Coq7 NADPH-dependent 3-demethoxyubiquinone 3-hydroxylase, mitochondrial, Mus musculus

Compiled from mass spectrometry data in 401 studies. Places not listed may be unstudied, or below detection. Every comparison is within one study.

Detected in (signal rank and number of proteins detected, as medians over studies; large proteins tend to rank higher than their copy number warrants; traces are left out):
right ventricle [no. 410 of 4800 (4 studies, 260 to 590)]
skeletal muscle fibers [no. 300 of 1800 (1 study)]
cardiomyocytes [no. 580 of 5500 (3 studies, 230 to 710)]
left ventricle [no. 540 of 4700 (6 studies, 260 to 560)]
heart infarct border zone [no. 470 of 2900 (1 study)]
soleus muscle [no. 640 of 4500 (6 studies, 420 to 1000)]
heart [no. 610 of 3400 (36 studies, middle half 460 to 770)]
kidney tubules [no. 840 of 6100 (2 studies, 610 to 1100)]
left atrium [no. 850 of 5300 (2 studies, 850 to 860)]
brown adipose tissue [no. 830 of 3800 (12 studies, middle half 490 to 1000)]
diaphragm [no. 1100 of 6100 (1 study)]
heart left ventricle [no. 760 of 2900 (7 studies, 350 to 2900)]
rectus femoris muscle [no. 740 of 2700 (1 study)]
right atrium [no. 1100 of 5500 (2 studies, 960 to 1200)]
tibialis anterior muscle [no. 670 of 2000 (3 studies, 540 to 1300)]
Neuro-2a cells [no. 1300 of 6900 (3 studies, 1300 to 2400)]
skeletal muscle [no. 930 of 3300 (15 studies, middle half 780 to 1100)]
adipose tissue [no. 1300 of 6500 (1 study)]
intestinal epithelial cells [no. 1600 of 7300 (1 study)]
gastrocnemius muscle [no. 1000 of 3100 (6 studies, 640 to 1200)]
hepatocytes [no. 1200 of 3900 (5 studies, 670 to 3200)]
hepatoma cells [no. 2000 of 8600 (1 study)]
intestine [no. 1900 of 7800 (2 studies, 1500 to 2200)]
jejunum [no. 1900 of 7600 (2 studies, 1700 to 2000)]
muscle-tendon junction [no. 1300 of 3400 (1 study)]
sperm [no. 1400 of 4200 (3 studies, 1400 to 2800)]
primary hepatocytes [no. 1500 of 4900 (2 studies, 1100 to 2000)]
spermatocytes [no. 1900 of 7000 (1 study)]
quadriceps muscle [no. 1400 of 4000 (3 studies, 870 to 1700)]
muscle [no. 1300 of 3500 (2 studies, 1200 to 1400)]
liver [no. 1600 of 5000 (78 studies, middle half 1400 to 2000)]
ovary [no. 2100 of 7900 (1 study)]
gonadal adipose tissue [no. 2000 of 6400 (1 study)]
kidney [no. 1800 of 5100 (25 studies, middle half 1500 to 2300)]
cortex [no. 1900 of 5400 (2 studies, 1200 to 2600)]
Y1 cells [no. 1500 of 3400 (1 study)]
neural progenitor cells [no. 2100 of 6300 (1 study)]
type II pneumocytes [no. 1100 of 1600 (1 study)]
tendon [no. 1600 of 3600 (1 study)]
small intestine epithelium [no. 1800 of 4200 (2 studies, 1400 to 2200)]
corpus callosum [no. 2000 of 5100 (2 studies, 980 to 3000)]
gastric epithelial cells [no. 1800 of 4400 (1 study)]
cerebellum [no. 2300 of 6700 (4 studies, 1500 to 4400)]
stomach [no. 2500 of 7700 (3 studies, 2400 to 3300)]
triceps brachii muscle [no. 1300 of 2000 (1 study)]
osteoclasts [no. 1700 of 3400 (1 study)]
C2C12 myotubes [no. 2200 of 5300 (2 studies, 1300 to 3100)]
lens fiber cells [no. 1500 of 2300 (1 study)]
colon epithelium (Mus musculus with Citrobacter rodentium) [no. 2500 of 6300 (1 study)]
calvarial osteoblasts [no. 2200 of 4800 (1 study)]
striatum [no. 2600 of 6500 (5 studies, 1900 to 5000)]
pancreas [no. 2800 of 7400 (2 studies, 2500 to 3200)]
reprogrammed hepatocytes [no. 2100 of 3800 (1 study)]
spermatogonia [no. 2900 of 7300 (1 study)]
NSC-34 cells [no. 2700 of 6300 (1 study)]
primary myoblasts [no. 2600 of 6000 (1 study)]
spinal cord stem cell cultures [no. 3000 of 7700 (1 study)]
subcutaneous adipose tissue [no. 3200 of 8700 (1 study)]
spinal cord [no. 2500 of 5400 (2 studies, 2200 to 2800)]
gonadal white adipocytes [no. 3000 of 7600 (1 study)]
small intestine [no. 2900 of 6900 (1 study)]
hippocampus [no. 2500 of 4900 (25 studies, middle half 2200 to 2800)]
neuroblastoma tumor [no. 3300 of 8200 (2 studies, 2800 to 3800)]
subcutaneous white adipose tissue [no. 2800 of 6100 (3 studies, 2000 to 3000)]
dentate gyrus [no. 2500 of 4700 (1 study)]
hippocampal CA pyramidal cell layer [no. 2200 of 3800 (1 study)]
GT1-7 cells [no. 2200 of 3700 (1 study)]
embryonic stem cells [no. 2900 of 5900 (8 studies, middle half 2600 to 3400)]
visceral adipose tissue [no. 3500 of 8700 (1 study)]
midbrain [no. 2700 of 5100 (1 study)]
MII oocytes [no. 2800 of 5200 (2 studies, 2400 to 3100)]
cultured hippocampal neurons [no. 2500 of 4400 (1 study)]
Th2 cells [no. 3200 of 7200 (2 studies, 2500 to 4000)]
liver-recruited macrophages [no. 2600 of 4600 (1 study)]
prefrontal cortex [no. 3100 of 6300 (2 studies, 2800 to 3400)]
epididymal white adipose tissue [no. 2700 of 4800 (3 studies, 2000 to 3000)]
forebrain [no. 3400 of 7600 (1 study)]
large intestine [no. 3400 of 7300 (1 study)]
Ba/F3 cells [no. 2800 of 4900 (1 study)]
brain [no. 3100 of 6000 (21 studies, middle half 2600 to 3400)]
submandibular gland [no. 2500 of 3900 (1 study)]
round spermatids [no. 3200 of 6100 (2 studies, 3100 to 3300)]
glomerulus [no. 2700 of 4200 (3 studies, 2300 to 4000)]
colon [no. 3700 of 8200 (4 studies, 1700 to 5900)]
testis [no. 3600 of 7200 (5 studies, 2800 to 3900)]
Hepa 1-6 cells [no. 3300 of 6100 (2 studies, 2800 to 3800)]
late 1-cell embryo [no. 3000 of 5200 (2 studies, 3000 to 3100)]
colon epithelial cells [no. 3200 of 5800 (4 studies, 1700 to 5300)]
immortalized macrophages [no. 3000 of 4900 (1 study)]
BMA3.1A7 cells [no. 3100 of 5500 (1 study)]
Th17 cells [no. 3300 of 6000 (1 study)]
embryonic fibroblasts [no. 3500 of 6600 (8 studies, middle half 2400 to 3900)]
alveolar type 2 cells [no. 2600 of 3700 (1 study)]
sublingual gland [no. 2700 of 3900 (1 study)]
late 2-cell embryo [no. 3100 of 5200 (2 studies, 3000 to 3200)]
splenic red pulp macrophages [no. 3500 of 6400 (1 study)]
cortical neurons [no. 3500 of 6500 (2 studies, 3400 to 3600)]
hippocampal neurons [no. 3900 of 8000 (1 study)]
immortalized bone marrow-derived macrophages [no. 3300 of 5700 (2 studies, 2500 to 4100)]
marginal zone B cells [no. 3100 of 4900 (1 study)]
splenic marginal zone B cells [no. 3100 of 4900 (1 study)]
cerebral cortex [no. 3700 of 6700 (6 studies, 2500 to 5500)]
BV-2 cells [no. 3800 of 7100 (2 studies, 3400 to 4300)]
MIN6 cells [no. 4200 of 8300 (1 study)]
ML-1 cells [no. 3900 of 7000 (1 study)]
hypothalamus [no. 3700 of 6300 (5 studies, 2700 to 4800)]
RAW264.7 cells [no. 3500 of 5500 (2 studies, 2800 to 4200)]
J774A.1 cells [no. 3600 of 5900 (1 study)]
lung [no. 4000 of 7100 (8 studies, middle half 2900 to 4400)]
thalamus [no. 4600 of 8800 (1 study)]
spleen [no. 4500 of 8100 (7 studies, 2300 to 5600)]
nucleus accumbens [no. 3600 of 5400 (1 study)]
somites [no. 4400 of 7800 (1 study)]
pancreatic epithelial cells [no. 3700 of 5400 (1 study)]
LM3 cells [no. 3800 of 5800 (1 study)]
fibroblasts [no. 4500 of 7900 (1 study)]
hematopoietic progenitor cells [no. 4100 of 6600 (1 study)]
CD4+ T cells [no. 4400 of 7400 (3 studies, 4300 to 4800)]
glomeruli [no. 5000 of 9700 (1 study)]
NIH-3T3 cells [no. 3800 of 5500 (2 studies, 2900 to 4700)]
B cells [no. 4300 of 7200 (2 studies, 4000 to 4700)]
CD8+ T cells [no. 4400 of 7100 (3 studies, 3900 to 5200)]
peritoneal macrophages [no. 4300 of 6800 (1 study)]
B16-F10 cells [no. 4500 of 7400 (1 study)]
retina [no. 4100 of 5900 (4 studies, 2400 to 4500)]
posterior presomitic mesoderm [no. 4700 of 7800 (1 study)]
astrocytes [no. 4400 of 6800 (2 studies, 3700 to 5200)]
cytotoxic T cells [no. 4300 of 6400 (2 studies, 4000 to 4600)]
dorsal root ganglion [no. 4800 of 7900 (3 studies, 3200 to 5700)]
thoracic aorta [no. 4900 of 7900 (1 study)]
anterior presomitic mesoderm [no. 4900 of 7800 (1 study)]
cultured microglia [no. 4800 of 7000 (1 study)]
microglia [no. 4900 of 7000 (3 studies, 3200 to 6300)]
pancreatic islets [no. 5400 of 8400 (3 studies, 2900 to 5700)]
primary neurons [no. 5700 of 9200 (1 study)]
blood progenitor cells [no. 5500 of 8300 (1 study)]
spinal cord macrophages [no. 5500 of 8400 (1 study)]
kidney glomerulus [no. 5900 of 8800 (1 study)]

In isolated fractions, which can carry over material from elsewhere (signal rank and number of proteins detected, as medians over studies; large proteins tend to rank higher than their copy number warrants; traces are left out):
skeletal muscle, mitochondria [no. 200 of 1000 (1 study)]
heart, mitochondria [no. 270 of 1300 (8 studies, middle half 220 to 390)]
brown adipose tissue, mitochondria [no. 330 of 1300 (4 studies, 230 to 420)]
skeletal muscle, soluble fraction [no. 540 of 3100 (1 study)]
kidney, mitochondria [no. 400 of 1600 (1 study)]
heart, membranes [no. 640 of 3800 (2 studies, 500 to 790)]
gastrocnemius muscle, soluble fraction [no. 700 of 4300 (1 study)]
brown adipocytes, mitochondria [no. 740 of 3200 (1 study)]
liver, mitochondria [no. 600 of 2000 (2 studies, 490 to 720)]
brain, mitochondria [no. 890 of 3100 (1 study)]
liver, cytoplasm [no. 1400 of 6600 (1 study)]
small intestinal epithelial cells, membranes [no. 1700 of 6400 (1 study)]
bone marrow, membranes [no. 2400 of 8500 (1 study)]

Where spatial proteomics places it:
mitochondrion [liver, E14TG2a cells]

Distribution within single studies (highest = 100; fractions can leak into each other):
heart mitochondria 100, brown adipose tissue mitochondria 49, liver mitochondria 32, kidney mitochondria 32
right ventricle 100, left ventricle 78, left atrium 36, right atrium 23
kidney 100, lung 49
liver 100, kidney 99, brain 53
heart 100, skeletal muscle 23, brain 18, kidney 16, down to spleen 3
dorsal spinal cord 100, dorsal root ganglion 37, sciatic nerve 34, paw skin 8
fractions of 4T1 cells: blebbisomes 100, 2800 g pellet 81, motile vesicles 48, large extracellular vesicles 15, down to small extracellular vesicles 1

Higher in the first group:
FACS-sorted blood progenitor cells from mice; GATA-2 -77 enhancer mutant vs wild type: 1.7× (n=3)
cytoplasmic fraction of bone marrow cells from INR leukemic mice co-cultured with bone marrow endothelial cells; Compound 27 Elovl1 inhibitor (5 days) vs vehicle: 2.1× (n=3)
brain of C57BL/6J mice; 4 weeks vs 1 week of age: 2× (n=9)
immortalized mouse embryonic fibroblasts; Lonp1 siRNA knockdown (48 h) vs non-targeting siRNA: quantified only in LONP1 KD (n=3)
immortalized mouse embryonic fibroblasts; Clpp knockout plus Lonp1 knockdown vs control: quantified only in CLPP KO + LONP1 KD (n=3)
immortalized mouse embryonic fibroblasts; Lonp1 siRNA knockdown vs non-targeting siRNA, both in Clpp knockout cells: quantified only in CLPP KO + LONP1 KD (n=3)
46C mouse embryonic stem cells; 2i + LIF medium vs serum + LIF medium: 1.7× (n=2)
mouse Hepa1-6 hepatoma cells; 6-AN/Cys@ZIF-8 (24 h) vs untreated: 1.8× (n=4)
mini-gut organoids grown from mouse Lgr5+ intestinal stem cells in Matrigel; differentiated enterocyte-like state (Wnt inhibition with IWP-2) vs crypt-like state (Wnt stimulation with CHIR99021): 2× (n=3)
mini-gut organoids grown in Matrigel from mouse Lgr5+ intestinal stem cells; differentiated (Wnt inhibition, IWP-2) vs crypt-like (Wnt stimulation, CHIR99021): 2× (n=3)
kidney of C57BL/6J mice; 4 weeks vs 1 week of age: 2.6× (n=10)
liver of C57BL/6J mice; 4 weeks vs 1 week of age: 2.1× (n=10)
cytoplasmic fraction of livers from 3-month-old C57BL/6 mice; hepatocyte-specific Atg7 knockout vs control: 1.6×
CD11b-positive microglia isolated from cerebrum of mice; APP NL-G-F knock-in vs wild type, 12 months old: 1.8× (n=3)
in vitro cultured undifferentiated spermatogonia from mouse testis; retinoic acid (36 h) vs untreated: 1.3× (n=3)
subcutaneous white adipose tissue of male C57BL/6J mice; cold (5 °C) vs thermoneutral (30 °C), 3 weeks: 2× (n=5)

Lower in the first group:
primary B cells from mouse lymph nodes; MYCi361 vs untreated, both activated: 1.6× (n=3)
membrane fraction of bone marrow cells from INR leukemic mice co-cultured with bone marrow endothelial cells; Compound 27 Elovl1 inhibitor (7 days) vs vehicle: 2× (n=3)
crude mitochondrial fraction from brown adipose tissue of adult mice; cold (6 °C) for 3 days vs thermoneutrality (30 °C): 1.6× (n=3)
crude mitochondrial fraction from brown adipose tissue of adult mice; cold (6 °C) for 7 days vs thermoneutrality (30 °C): 2.8× (n=3)
CD8+ T cells from wild-type mice; CD3/CD28 stimulation for 48 h vs not stimulated, Foxk1 knockout: 2.1× (n=4)
EpCAM+ colonic epithelial cells sorted from distal colon of C57BL/6 mice; wild-type C. rodentium-attached cells (6 dpi) vs uninfected: 1.4× (n=3)
in vitro activated cytotoxic T lymphocytes from mouse, maintained in IL-2; Usp30 knockout vs wild type, both restimulated with anti-CD3 for 4.5 h: 3.7× (n=4)
in vitro activated cytotoxic T lymphocytes from mouse, maintained in IL-2; Usp30 knockout vs wild type, both restimulated with anti-CD3 for 4.5 h plus cycloheximide: 4.8× (n=4)
mouse E14Tg2a embryonic stem cells; CHIR99021 only (PD0325901 withdrawn) for 3 days vs 2iL: 4.5× (n=3)
mouse E14Tg2a embryonic stem cells; PD0325901 only (CHIR99021 withdrawn) for 3 days vs 2iL: 4.7× (n=3)
mouse EPP2 pancreatic cancer cells with doxycycline-induced Cas9; Ctu1 knockout vs control, both with 50 nM rapamycin: 1.8× (n=5)
mouse EPP2 pancreatic cancer cells with doxycycline-induced Cas9; Elp3 knockout vs control, both with 50 nM rapamycin: 1.5× (n=5)
gastrocnemius muscle of adult male mice; muscle-specific Taz knockout vs wild type, both on high-fat control diet: 1.5× (n=5)
gastrocnemius muscle of adult male mice; muscle-specific Taz knockout vs wild type, both on high-fat diet with fish oil: 1.7× (n=4)
hearts of 26-day-old Bud23 fl/fl mice; Bud23 knockout (Mck-Cre) vs Cre-negative littermate control: 1.7× (n=3)
ultrapure mitochondria isolated from hearts of 17-week-old mice; Ssbp1 knockout vs control: 1.5× (n=5)
heart tissue of mice; heterozygous Chchd10 mutant knock-in vs wild type: 2.6× (n=4)
heart of young mice; cardiac-specific Cox10 knockout vs wild type: 1.8× (n=5)
Percoll-purified mitochondria from hearts of mice; Polrmt knockout vs control: 1.9× (n=9)
Percoll-purified mitochondria from hearts of mice; Tfam knockout vs control: 3.1× (n=2)
Percoll-purified mitochondria from hearts of mice; Mterf4 knockout vs control: 2.3× (n=4)
Percoll-purified mitochondria from hearts of mice; Lrpprc knockout vs control: 5.6× (n=3)
Percoll-purified mitochondria from hearts of mice; Lrpprc knockout vs control at 7 weeks of age: 2.5× (n=4)
heart tissue of mice; Barth syndrome model vs wild type, both given solvent: 2.5× (n=3)
hearts of mice; AAV wild-type Rbm20 vs PBS, in wild-type mice: 1.5× (n=4)
hearts of mice; Rbm20-R636Q homozygous (DCM) vs wild type, both given PBS: 1.4× (n=4)
heart of mice fed regular chow or nicotinamide riboside chow; Taz knockout vs wild type, both on regular chow: 2.6× (n=6)
NP-40 soluble fraction of left ventricles of 14-17 week old mice; Rbm20 P635L knock-in vs wild type: 1.3× (n=6)
immortalised bone marrow-derived macrophages (iBMDM) from mice, control sgRNA; LPS (12 h) vs untreated: 1.6× (n=4)
immortalized mouse macrophages (wild type); LPS (6 h) vs untreated: 1.6× (n=3)
inguinal white adipose tissue of adult male C57BL/6J mice; high-fat diet-induced obesity vs chow-fed control: 2.1× (n=5)
intestinal epithelial cells isolated from the colon of mice; wild-type Citrobacter rodentium infection vs uninfected: 1.4× (n=2)
ultrapure mitochondria isolated from liver of adult male C57BL/6N mice on a chow diet; IMT vs vehicle, both on a chow diet: 1.7× (n=3)
ultrapure mitochondria isolated from liver of adult male C57BL/6N mice on a high-fat diet; IMT vs vehicle, both on a high-fat diet: 1.8× (n=3)
liver of mice; advanced NASH (fibrotic) vs normal: 1.6× (n=8)
liver of adult male CD2F1 mice; C26 tumour-bearing cachexia vs PBS control, both vehicle-treated: 1.5× (n=4)
mouse MIN6 pancreatic beta-cells; Tmed6 knockdown vs control: 1.7× (n=4)
oocytes isolated from mouse ovaries; postnatal day 5 vs day 2: 2.1× (n=6)
pancreatic islets of female mice; beta-cell Vps41 knockout vs floxed control: 1.6× (n=3)
right ventricle of mice; Pkp2 conditional knockout vs control: 1.4× (n=5)
sorted male germ cells from mouse testis; round spermatids vs late diplotene spermatocytes: 1.6× (n=3)
in vitro polarised CD4+ T cells from spleen and lymph nodes of mice; HDAC1 knockout vs wild type, under classical Th2 polarisation: 1.5× (n=4)

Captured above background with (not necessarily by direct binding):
anti-DBT immunoprecipitates from heart lysates of mice; DBT antibody IP vs IgG IP, wild-type mice: quantified only in DBT IP WT (n=3)

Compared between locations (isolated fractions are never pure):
extracellular vesicles from mouse 4T1 breast cancer cells; MoVes vs small EVs: 40× higher (n=3)
extracellular vesicles from mouse 4T1 breast cancer cells; MoVes vs large EVs: 2.1× higher (n=3)
Mus musculus; dorsal spinal cord vs dorsal root ganglia: 2.7× higher (n=6)
Mus musculus mitochondria; heart vs brown adipose tissue: 2.2× higher (n=5)
Mus musculus mitochondria; heart vs skeletal muscle mitochondria, fed: 1.9× lower (n=5)
Mus musculus; kidney vs brain: 1.8× higher (n=2)
Mus musculus nuclear extract; kidney vs liver, ZT4: 2.8× higher (n=3)
Mus musculus nuclear extract; kidney vs liver, ZT7: 1.9× higher (n=3)
heart tissue of mice; left atrium vs left ventricle: 2.2× lower (n=3)
Mus musculus mitochondria; liver vs heart: 3.2× lower (n=5)
hepatocytes sorted by CD73 and E-cadherin from mouse liver; lobule layer 8 vs lobule layer 1: 1.6× higher (n=5)
Mus musculus; liver vs brain: 1.9× higher (n=2)
Mus musculus; lung vs kidney: 2.3× lower (n=3)
heart tissue of mice; right atrium vs right ventricle: 4.2× lower (n=3)